**GIPC PDZ domain containing family member 1 (GIPC1) in Sus scrofa**

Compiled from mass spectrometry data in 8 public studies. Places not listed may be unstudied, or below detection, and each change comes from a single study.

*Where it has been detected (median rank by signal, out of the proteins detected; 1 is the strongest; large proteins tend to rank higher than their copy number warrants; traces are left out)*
* anterior pituitary cells	no. 1900 of 6400 (1 study)
* stomach pylorus	no. 1900 of 3000 (1 study)
* pancreatic ductal organoids	no. 3300 of 8300 (1 study)
* caudate nucleus	no. 2600 of 5100 (1 study)
* cerebral cortex	no. 2500 of 4600 (1 study)
* endometrium	no. 3000 of 5100 (1 study)
* lung	no. 2900 of 4600 (1 study)
* pancreas	no. 3500 of 6500 (2 studies, 3400 to 3500)